SCAMP6 (Secretory carrier-associated membrane protein 6), Oryza sativa [Q0JAI9]

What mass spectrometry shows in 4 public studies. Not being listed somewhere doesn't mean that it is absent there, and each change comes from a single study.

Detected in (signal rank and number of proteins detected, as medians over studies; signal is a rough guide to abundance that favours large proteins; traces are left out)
* seed — #1500 of 6000 (1 study)
* leaf — #2700 of 5200 (2 studies, 1600 to 3800)

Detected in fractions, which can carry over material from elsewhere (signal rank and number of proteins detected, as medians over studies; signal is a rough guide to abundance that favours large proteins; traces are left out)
* shoot, extracellular vesicles — #960 of 3900 (1 study)
* shoot, extracellular vesicles (Oryza sativa with Rhizoctonia solani) — #950 of 3300 (1 study)

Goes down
* 150 mM NaCl (12 h) vs untreated [leaves of two-week-old hydroponically grown rice plants]: 1.6-fold (n=3)

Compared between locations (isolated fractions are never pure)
* seed vs leaf [Oryza sativa]: 9.7-fold higher (n=3)